== Phosphoserine aminotransferase (PSAT1) in Gallus gallus ==

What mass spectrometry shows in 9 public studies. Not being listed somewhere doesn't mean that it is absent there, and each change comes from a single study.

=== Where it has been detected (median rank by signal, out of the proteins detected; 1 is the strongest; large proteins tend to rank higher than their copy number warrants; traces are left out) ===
liver | rank 150 of 3300 (2 studies, 140 to 170)
chondrogenic micromass culture | rank 680 of 5900 (1 study)
brain | rank 770 of 6300 (1 study)
embryonic fibroblasts | rank 910 of 2300 (1 study)
DT40 cells | rank 2300 of 5100 (2 studies, 2200 to 2400)
midbrain | rank 3300 of 5800 (1 study)

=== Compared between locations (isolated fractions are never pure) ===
Gallus gallus embryo cells; migrasomes (collagen) vs cell body: 1.9× lower (n=3)
Gallus gallus embryo cells; migrasomes (trypsin) vs cell body: 2× lower (n=2)